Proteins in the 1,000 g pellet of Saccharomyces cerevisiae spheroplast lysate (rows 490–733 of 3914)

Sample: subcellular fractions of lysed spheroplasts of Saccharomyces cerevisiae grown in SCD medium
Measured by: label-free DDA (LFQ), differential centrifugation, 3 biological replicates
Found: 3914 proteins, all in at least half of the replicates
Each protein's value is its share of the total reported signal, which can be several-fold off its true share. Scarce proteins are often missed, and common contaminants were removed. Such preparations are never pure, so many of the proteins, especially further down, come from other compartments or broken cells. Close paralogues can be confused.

490. SEC62 Translocation protein SEC62: 0.035%, usual location: endoplasmic reticulum
491. SUP45 Eukaryotic peptide chain release factor subunit 1: 0.035%, usual location: cytoplasm
492. LCB2 Serine palmitoyltransferase 2: 0.035%, usual location: cytoplasm and endoplasmic reticulum
493. NAN1 NET1-associated nuclear protein 1: 0.035%, usual location: nucleus and nucleolus
494. SCS7 Ceramide very long chain fatty acid hydroxylase SCS7: 0.035%, usual location: endoplasmic reticulum
495. VAC8 Vacuolar protein 8: 0.035%, usual location: vacuole
496. SSO1 Protein SSO1: 0.034%, usual location: membrane
497. GAS5 1,3-beta-glucanosyltransferase GAS5: 0.034%, usual location: secreted and cell wall
498. ENO1 Enolase 1: 0.034%, usual location: cytoplasm
499. PAM18 Mitochondrial import inner membrane translocase subunit TIM14: 0.034%, usual location: mitochondrion
500. GCV1 Aminomethyltransferase, mitochondrial: 0.034%, usual location: mitochondrion
501. ATP19 ATP synthase subunit K, mitochondrial: 0.034%, usual location: mitochondrion
502. NTF2 Nuclear transport factor 2: 0.033%, usual location: cytoplasm
503. NOP10 H/ACA ribonucleoprotein complex subunit NOP10: 0.033%, usual location: nucleus and nucleolus
504. ACS2 Acetyl-coenzyme A synthetase 2: 0.033%, usual location: cytoplasm and nucleus
505. EMC1 ER membrane protein complex subunit 1: 0.033%, usual location: endoplasmic reticulum
506. VMA4 V-type proton ATPase subunit E: 0.033%, usual location: vacuole
507. ERP4 Protein ERP4: 0.033%, usual location: endoplasmic reticulum
508. CYS4 Cystathionine beta-synthase: 0.033%
509. TY1B-JR2 Transposon Ty1-JR2 Gag-Pol polyprotein: 0.033%, usual location: cytoplasm and nucleus
510. TOH1 Probable circularly permuted 1,3-beta-glucanase YJL171C: 0.033%, usual location: cell membrane
511. PET191 Mitochondrial protein PET191: 0.033%, usual location: mitochondrion
512. GUA1 GMP synthase [glutamine-hydrolyzing]: 0.032%, usual location: cytoplasm and cytosol
513. PGA3 Plasma membrane-associated coenzyme Q6 reductase PGA3: 0.032%, usual location: cell membrane and endoplasmic reticulum
514. MIA40 Mitochondrial intermembrane space import and assembly protein 40: 0.032%, usual location: mitochondrion
515. TOS1 Probable circularly permuted 1,3-beta-glucanase TOS1: 0.032%, usual location: secreted and cell wall
516. PHO86 Inorganic phosphate transporter PHO86: 0.032%, usual location: membrane
517. TIM13 Mitochondrial import inner membrane translocase subunit TIM13: 0.032%, usual location: mitochondrion
518. FPR4 FK506-binding protein 4: 0.031%, usual location: nucleus
519. ERG13 Hydroxymethylglutaryl-CoA synthase: 0.031%
520. SMC3 Structural maintenance of chromosomes protein 3: 0.031%, usual location: nucleus and chromosome
521. SEC61 Protein transport protein SEC61: 0.031%, usual location: endoplasmic reticulum
522. GRS1 Glycine--tRNA ligase 1, mitochondrial: 0.031%, usual location: cytoplasm and mitochondrion
523. AIM9 Altered inheritance of mitochondria protein 9, mitochondrial: 0.031%, usual location: mitochondrion
524. ARO4 Phospho-2-dehydro-3-deoxyheptonate aldolase, tyrosine-inhibited: 0.031%
525. MAS2 Mitochondrial-processing peptidase subunit alpha: 0.031%, usual location: mitochondrion
526. NFU1 NifU-like protein, mitochondrial: 0.031%, usual location: mitochondrion
527. MIC60 MICOS complex subunit MIC60: 0.031%, usual location: mitochondrion
528. DPL1 Sphingosine-1-phosphate lyase: 0.031%, usual location: endoplasmic reticulum
529. ETR1 Enoyl-[acyl-carrier-protein] reductase, mitochondrial: 0.03%, usual location: mitochondrion
530. SUI2 Eukaryotic translation initiation factor 2 subunit alpha: 0.03%, usual location: cytoplasm and cytosol
531. EPL1 Enhancer of polycomb-like protein 1: 0.03%, usual location: nucleus
532. YBR126W-A Uncharacterized protein YBR126W-A: 0.03%, usual location: endoplasmic reticulum and membrane
533. SLC1 1-acyl-sn-glycerol-3-phosphate acyltransferase: 0.03%, usual location: lipid droplet
534. CHO1 CDP-diacylglycerol--serine O-phosphatidyltransferase: 0.03%, usual location: microsome membrane and endoplasmic reticulum
535. GET2 Golgi to ER traffic protein 2: 0.03%, usual location: endoplasmic reticulum and Golgi
536. HEK2 Heterogeneous nuclear rnp K-like protein 2: 0.03%, usual location: cytoplasm and p-body
537. IST2 Increased sodium tolerance protein 2: 0.03%, usual location: cell membrane
538. DLD2 D-2-hydroxyglutarate--pyruvate transhydrogenase DLD2: 0.03%, usual location: mitochondrion
539. SRP40 Suppressor protein SRP40: 0.029%
540. RPL31B Large ribosomal subunit protein eL31B: 0.029%, usual location: cytoplasm
541. NIP1 Eukaryotic translation initiation factor 3 subunit C: 0.029%, usual location: cytoplasm
542. RDL1 Thiosulfate:glutathione sulfurtransferase: 0.029%, usual location: mitochondrion
543. YME1 Mitochondrial inner membrane i-AAA protease supercomplex subunit YME1: 0.029%, usual location: mitochondrion
544. CPA2 Carbamoyl phosphate synthase arginine-specific large chain: 0.029%, usual location: cytoplasm
545. MRP1 Small ribosomal subunit protein mS43: 0.029%, usual location: mitochondrion
546. ZRC1 Vacuolar zinc transporter ZRC1: 0.029%, usual location: vacuole
547. RPG1 Eukaryotic translation initiation factor 3 subunit A: 0.029%, usual location: cytoplasm
548. RHO3 GTP-binding protein RHO3: 0.029%, usual location: cell membrane
549. DPS1 Aspartate--tRNA ligase, cytoplasmic: 0.029%, usual location: cytoplasm
550. APA1 Protein APA1: 0.029%, usual location: cytoplasm and nucleus
551. AIM6 Altered inheritance of mitochondria protein 6: 0.029%
552. NDI1 Rotenone-insensitive NADH-ubiquinone oxidoreductase, mitochondrial: 0.029%, usual location: mitochondrion
553. RVB2 RuvB-like protein 2: 0.028%, usual location: nucleus and nucleoplasm
554. SEC17 Alpha-soluble NSF attachment protein: 0.028%, usual location: membrane
555. EMC5 ER membrane protein complex subunit 5: 0.028%, usual location: endoplasmic reticulum
556. SRP1 Importin subunit alpha: 0.028%, usual location: cytoplasm and perinuclear region
557. BLM10 Proteasome activator BLM10: 0.028%, usual location: nucleus and cytoplasm
558. URA2 Multifunctional protein URA2: 0.028%, usual location: cytoplasm
559. RSM22 Ribosome assembly protein RSM22, mitochondrial: 0.028%, usual location: mitochondrion
560. FET3 Iron transport multicopper oxidase FET3: 0.028%, usual location: cell membrane
561. LSM6 LSM complex subunit LSM6: 0.028%, usual location: cytoplasm and nucleus
562. DED81 Asparagine--tRNA ligase, cytoplasmic: 0.028%, usual location: cytoplasm and cytosol
563. SDH2 Succinate dehydrogenase [ubiquinone] iron-sulfur subunit, mitochondrial: 0.028%, usual location: mitochondrion
564. SCO1 Protein SCO1, mitochondrial: 0.028%, usual location: mitochondrion
565. SDH3 Succinate dehydrogenase [ubiquinone] cytochrome b subunit, mitochondrial: 0.028%, usual location: mitochondrion
566. MIC19 MICOS complex subunit MIC19: 0.028%, usual location: mitochondrion
567. ARB1 ABC transporter ATP-binding protein ARB1: 0.028%, usual location: cytoplasm and nucleus
568. CPT1 Cholinephosphotransferase 1: 0.027%, usual location: microsome membrane and endoplasmic reticulum
569. CAM1 Elongation factor 1-gamma 1: 0.027%, usual location: cytoplasm and nucleus
570. PRP43 Pre-mRNA-splicing factor ATP-dependent RNA helicase PRP43: 0.027%, usual location: nucleus
571. TCB2 Tricalbin-2: 0.027%, usual location: cell membrane and endoplasmic reticulum
572. LYS21 Homocitrate synthase, mitochondrial: 0.027%, usual location: mitochondrion
573. SRP101 Signal recognition particle receptor subunit alpha homolog: 0.027%, usual location: endoplasmic reticulum
574. SPC3 Signal peptidase complex subunit 3: 0.027%, usual location: endoplasmic reticulum
575. HAS1 ATP-dependent RNA helicase HAS1: 0.027%, usual location: nucleus and nucleolus
576. SEY1 Protein SEY1: 0.027%, usual location: endoplasmic reticulum
577. MSC7 Putative aldehyde dehydrogenase-like protein YHR039C: 0.027%, usual location: endoplasmic reticulum
578. MNN9 Mannan polymerase complexes subunit MNN9: 0.027%, usual location: endoplasmic reticulum and Golgi
579. SHE10 Outer spore wall assembly protein SHE10: 0.027%, usual location: mitochondrion
580. NOP2 25S rRNA (cytosine(2870)-C(5))-methyltransferase: 0.027%, usual location: nucleus and nucleolus
581. CYS3 Cystathionine gamma-lyase: 0.027%, usual location: cytoplasm
582. CYM1 Presequence protease, mitochondrial: 0.027%, usual location: mitochondrion
583. MRPL22 Large ribosomal subunit protein uL22m: 0.027%, usual location: mitochondrion
584. BMH2 Protein BMH2: 0.027%, usual location: cytoplasm and nucleus
585. STT3 Dolichyl-diphosphooligosaccharide--protein glycosyltransferase subunit STT3: 0.027%, usual location: endoplasmic reticulum
586. PIM1 Lon protease homolog, mitochondrial: 0.027%, usual location: mitochondrion
587. GCD11 Eukaryotic translation initiation factor 2 subunit gamma: 0.027%, usual location: cytoplasm and cytosol
588. QCR9 Cytochrome b-c1 complex subunit 9, mitochondrial: 0.027%, usual location: mitochondrion
589. CDC12 Cell division control protein 12: 0.026%, usual location: membrane and bud neck
590. RPL36A Large ribosomal subunit protein eL36A: 0.026%, usual location: cytoplasm
591. OST2 Dolichyl-diphosphooligosaccharide--protein glycosyltransferase subunit OST2: 0.026%, usual location: endoplasmic reticulum
592. FRS2 Phenylalanine--tRNA ligase alpha subunit: 0.026%, usual location: cytoplasm
593. SEC24 Protein transport protein SEC24: 0.026%, usual location: cytoplasm and cytoplasmic vesicle
594. FMP41 Oxaloacetate tautomerase FMP41, mitochondrial: 0.026%, usual location: mitochondrion
595. CPS1 Carboxypeptidase S: 0.026%, usual location: vacuole
596. GPD2 Glycerol-3-phosphate dehydrogenase [NAD(+)] 2, mitochondrial: 0.026%, usual location: cytoplasm and mitochondrion
597. SAM3 S-adenosylmethionine permease SAM3: 0.026%, usual location: membrane and endoplasmic reticulum
598. APE2 Aminopeptidase 2, mitochondrial: 0.026%, usual location: periplasm and cytoplasm
599. YGR126W Uncharacterized protein YGR126W: 0.026%
600. SSA4 Heat shock protein SSA4: 0.026%, usual location: cytoplasm
601. KAP123 Importin subunit beta-4: 0.026%, usual location: cytoplasm and nucleus
602. BGL2 Glucan 1,3-beta-glucosidase: 0.026%, usual location: secreted and cell wall
603. ASN2 Asparagine synthetase [glutamine-hydrolyzing] 2: 0.026%
604. MRPL7 Large ribosomal subunit protein uL5m: 0.026%, usual location: mitochondrion
605. PAM16 Mitochondrial import inner membrane translocase subunit TIM16: 0.026%, usual location: mitochondrion
606. ALA1 Alanine--tRNA ligase, mitochondrial: 0.026%, usual location: cytoplasm and mitochondrion
607. RHO2 GTP-binding protein RHO2: 0.026%, usual location: cell membrane
608. CIC1 Proteasome-interacting protein CIC1: 0.026%, usual location: nucleus and nucleolus
609. VTC4 Vacuolar transporter chaperone complex subunit 4: 0.026%, usual location: vacuole and cytoplasm
610. RPL22B Large ribosomal subunit protein eL22B: 0.026%, usual location: cytoplasm
611. COQ5 2-methoxy-6-polyprenyl-1,4-benzoquinol methylase, mitochondrial: 0.026%, usual location: mitochondrion
612. YRB1 Ran-specific GTPase-activating protein 1: 0.026%, usual location: cytoplasm and nucleus
613. ASN1 Asparagine synthetase [glutamine-hydrolyzing] 1: 0.026%
614. NUC1 Mitochondrial nuclease: 0.026%, usual location: mitochondrion
615. FPR1 FK506-binding protein 1: 0.025%, usual location: cytoplasm and mitochondrion
616. CDC11 Cell division control protein 11: 0.025%, usual location: membrane and bud neck
617. NOP7 Pescadillo homolog: 0.025%, usual location: nucleus and nucleolus
618. TKL2 Transketolase 2: 0.025%
619. PRT1 Eukaryotic translation initiation factor 3 subunit B: 0.025%, usual location: cytoplasm
620. YLR413W Cell membrane protein YLR413W: 0.025%, usual location: cell membrane
621. EMP47 Protein EMP47: 0.025%, usual location: Golgi and endoplasmic reticulum
622. NOG1 Nucleolar GTP-binding protein 1: 0.025%, usual location: nucleus and nucleolus
623. ARC1 tRNA-aminoacylation cofactor ARC1: 0.025%, usual location: cytoplasm
624. PRB1 Cerevisin: 0.025%, usual location: vacuole
625. OYE2 NADPH dehydrogenase 2: 0.025%, usual location: cytoplasm and nucleus
626. DBP2 ATP-dependent RNA helicase DBP2: 0.025%, usual location: cytoplasm and nucleus
627. LEU1 3-isopropylmalate dehydratase: 0.025%
628. THS1 Threonine--tRNA ligase, cytoplasmic: 0.025%, usual location: cytoplasm
629. XRN1 5'-3' exoribonuclease 1: 0.025%, usual location: cytoplasm and perinuclear region
630. HXT1 Low-affinity glucose transporter HXT1: 0.025%, usual location: membrane
631. KES1 Oxysterol-binding protein homolog 4: 0.025%, usual location: cytoplasm and Golgi
632. LSM5 LSM complex subunit LSM5: 0.025%, usual location: nucleus and nucleolus
633. TRR1 Thioredoxin reductase 1: 0.024%, usual location: cytoplasm and mitochondrion
634. MRPL49 Large ribosomal subunit protein bL21m: 0.024%, usual location: mitochondrion
635. CWH41 Mannosyl-oligosaccharide glucosidase: 0.024%, usual location: endoplasmic reticulum
636. GLC7 Serine/threonine-protein phosphatase PP1-2: 0.024%, usual location: cytoplasm and nucleus
637. MPT5 Suppressor protein MPT5: 0.024%, usual location: cytoplasm
638. MPD2 Protein disulfide isomerase MPD2: 0.024%, usual location: endoplasmic reticulum
639. ERO1 Endoplasmic oxidoreductin-1: 0.024%, usual location: endoplasmic reticulum
640. YBT1 ATP-dependent bile acid permease: 0.024%, usual location: vacuole
641. YKR070W Mitochondrial hydrolase YKR070W: 0.024%, usual location: mitochondrion
642. MET7 Folylpolyglutamate synthase: 0.024%, usual location: mitochondrion and cytoplasm
643. YET3 Endoplasmic reticulum transmembrane protein 3: 0.024%, usual location: endoplasmic reticulum
644. SPO14 Phospholipase D1: 0.024%
645. RPC40 DNA-directed RNA polymerases I and III subunit RPAC1: 0.024%, usual location: nucleus and nucleolus
646. RPL9B Large ribosomal subunit protein uL6B: 0.024%, usual location: cytoplasm
647. ERB1 Ribosome biogenesis protein ERB1: 0.024%, usual location: nucleus and nucleolus
648. TIF35 Eukaryotic translation initiation factor 3 subunit G: 0.024%, usual location: cytoplasm
649. YIF1 Protein transport protein YIF1: 0.024%, usual location: endoplasmic reticulum and Golgi
650. MAS1 Mitochondrial-processing peptidase subunit beta: 0.024%, usual location: mitochondrion
651. ERG20 Farnesyl pyrophosphate synthase: 0.024%
652. RPF2 Ribosome biogenesis protein RPF2: 0.024%, usual location: nucleus and nucleolus
653. MRPL13 Large ribosomal subunit protein mL50: 0.024%, usual location: mitochondrion
654. MRPL15 Large ribosomal subunit protein mL57: 0.024%, usual location: mitochondrion
655. SEC22 Protein transport protein SEC22: 0.024%, usual location: membrane and endoplasmic reticulum
656. ERV29 ER-derived vesicles protein ERV29: 0.023%, usual location: endoplasmic reticulum
657. NBR9 Endonuclease NBR9: 0.023%, usual location: cytoplasm
658. VMA10 V-type proton ATPase subunit G: 0.023%, usual location: vacuole
659. LSM1 LSM1-LSM7 complex subunit LSM1: 0.023%, usual location: nucleus and cytoplasm
660. MRPL8 Large ribosomal subunit protein bL17m: 0.023%, usual location: mitochondrion
661. KRE33 RNA cytidine acetyltransferase: 0.023%, usual location: nucleus and nucleolus
662. NHP6A Non-histone chromosomal protein 6A: 0.023%, usual location: nucleus and chromosome
663. PRX1 Peroxiredoxin PRX1, mitochondrial: 0.023%, usual location: mitochondrion
664. KRE6 Beta-glucan synthesis-associated protein KRE6: 0.023%, usual location: Golgi
665. TCB1 Tricalbin-1: 0.023%, usual location: cell membrane and endoplasmic reticulum
666. OM14 Mitochondrial outer membrane protein OM14: 0.023%, usual location: mitochondrion
667. GLT1 Glutamate synthase [NADH]: 0.023%
668. ARO3 Phospho-2-dehydro-3-deoxyheptonate aldolase, phenylalanine-inhibited: 0.023%
669. EBP2 rRNA-processing protein EBP2: 0.023%, usual location: nucleus and nucleolus
670. MNN11 Probable alpha-1,6-mannosyltransferase MNN11: 0.023%, usual location: Golgi
671. MEF1 Elongation factor G, mitochondrial: 0.023%, usual location: mitochondrion
672. SCJ1 DnaJ-related protein SCJ1: 0.023%, usual location: endoplasmic reticulum
673. MKT1 Post-transcriptional regulator MKT1: 0.023%, usual location: cytoplasm and cytosol
674. TIF5 Eukaryotic translation initiation factor 5: 0.023%
675. GDA1 Guanosine-diphosphatase: 0.023%, usual location: Golgi
676. DHH1 ATP-dependent RNA helicase DHH1: 0.023%, usual location: cytoplasm and p-body
677. PYC2 Pyruvate carboxylase 2: 0.023%, usual location: cytoplasm
678. ERG10 Acetyl-CoA acetyltransferase: 0.023%, usual location: cytoplasm and cytosol
679. ATO3 Ammonia transport outward protein 3: 0.023%, usual location: cell membrane
680. GBP2 Serine/arginine (SR)-type shuttling mRNA binding protein GBP2: 0.023%, usual location: cytoplasm and nucleus
681. HXT2 High-affinity glucose transporter HXT2: 0.023%, usual location: membrane
682. IMD3 Inosine-5'-monophosphate dehydrogenase 3: 0.023%, usual location: cytoplasm
683. HTS1 Histidine--tRNA ligase, mitochondrial: 0.022%, usual location: cytoplasm and mitochondrion
684. RNR4 Ribonucleoside-diphosphate reductase small chain 2: 0.022%, usual location: nucleus
685. MCM3 DNA replication licensing factor MCM3: 0.022%, usual location: nucleus
686. ADK1 Adenylate kinase: 0.022%, usual location: cytoplasm and cytosol
687. ARF1 ADP-ribosylation factor 1: 0.022%, usual location: Golgi
688. MRPL35 Large ribosomal subunit protein mL38: 0.022%, usual location: mitochondrion
689. ADE3 C-1-tetrahydrofolate synthase, cytoplasmic: 0.022%, usual location: cytoplasm and nucleus
690. TIM17 Mitochondrial import inner membrane translocase subunit TIM17: 0.022%, usual location: mitochondrion
691. LHS1 Heat shock protein 70 homolog LHS1: 0.022%, usual location: endoplasmic reticulum
692. MSS51 Protein MSS51, mitochondrial: 0.022%, usual location: mitochondrion
693. DBP3 ATP-dependent RNA helicase DBP3: 0.022%, usual location: nucleus and nucleolus
694. EMG1 Ribosomal RNA small subunit methyltransferase NEP1: 0.022%, usual location: nucleus and nucleolus
695. KRE2 Glycolipid 2-alpha-mannosyltransferase: 0.022%, usual location: Golgi
696. RSM25 Small ribosomal subunit protein mS23: 0.022%, usual location: mitochondrion
697. PRC1 Carboxypeptidase Y: 0.022%, usual location: vacuole
698. VTC1 Vacuolar transporter chaperone complex subunit 1: 0.022%, usual location: vacuole and cytoplasm
699. RNR2 Ribonucleoside-diphosphate reductase small chain 1: 0.022%, usual location: nucleus
700. ERV46 ER-derived vesicles protein ERV46: 0.022%, usual location: endoplasmic reticulum and Golgi
701. RRP12 Ribosomal RNA-processing protein 12: 0.022%, usual location: cytoplasm and nucleus
702. AYR1 NADPH-dependent 1-acyldihydroxyacetone phosphate reductase: 0.022%, usual location: lipid droplet and mitochondrion
703. CCT5 T-complex protein 1 subunit epsilon: 0.022%, usual location: cytoplasm
704. YMR295C Uncharacterized protein YMR295C: 0.022%
705. FAR8 Factor arrest protein 8: 0.022%, usual location: cytoplasm and endoplasmic reticulum
706. HYR1 Glutathione peroxidase-like peroxiredoxin HYR1: 0.022%, usual location: cytoplasm and mitochondrion
707. YTA12 Mitochondrial inner membrane m-AAA protease component YTA12: 0.022%, usual location: mitochondrion
708. MRP7 Large ribosomal subunit protein bL27m: 0.021%, usual location: mitochondrion
709. YIP3 Prenylated Rab acceptor 1: 0.021%, usual location: Golgi and peroxisome
710. YGR130C Uncharacterized protein YGR130C: 0.021%
711. RVB1 RuvB-like protein 1: 0.021%, usual location: nucleus
712. THR4 Threonine synthase: 0.021%
713. RPB5 DNA-directed RNA polymerases I, II, and III subunit RPABC1: 0.021%, usual location: nucleus
714. ILS1 Isoleucine--tRNA ligase, cytoplasmic: 0.021%, usual location: cytoplasm
715. LSM2 LSM complex subunit LSM2: 0.021%, usual location: nucleus and nucleolus
716. GUK1 Guanylate kinase: 0.021%
717. CLU1 Clustered mitochondria protein 1: 0.021%, usual location: cytoplasm
718. NAM9 Small ribosomal subunit protein uS4m: 0.021%, usual location: mitochondrion
719. IRC22 Increased recombination centers protein 22: 0.021%, usual location: endoplasmic reticulum
720. NOP15 Ribosome biogenesis protein 15: 0.021%, usual location: cytoplasm and nucleus
721. HEF3 Elongation factor 3B: 0.021%, usual location: cytoplasm
722. MRP4 Small ribosomal subunit protein uS2m: 0.021%, usual location: mitochondrion
723. CDC60 Leucine--tRNA ligase, cytoplasmic: 0.021%, usual location: cytoplasm
724. TCD2 tRNA threonylcarbamoyladenosine dehydratase 2: 0.021%, usual location: mitochondrion
725. YPR063C Uncharacterized protein YPR063C: 0.021%, usual location: endoplasmic reticulum
726. MAP1 Methionine aminopeptidase 1: 0.021%, usual location: cytoplasm
727. HTZ1 Histone H2A.Z: 0.02%, usual location: nucleus and chromosome
728. UBC4 Ubiquitin-conjugating enzyme E2 4: 0.02%
729. MEX67 mRNA export factor MEX67: 0.02%, usual location: nucleus and cytoplasm
730. PBP1 PAB1-binding protein 1: 0.02%, usual location: cytoplasm and nucleus
731. SAC6 Fimbrin: 0.02%
732. LAP3 Cysteine proteinase 1, mitochondrial: 0.02%, usual location: cytoplasm and mitochondrion
733. FTR1 Plasma membrane iron permease: 0.02%, usual location: membrane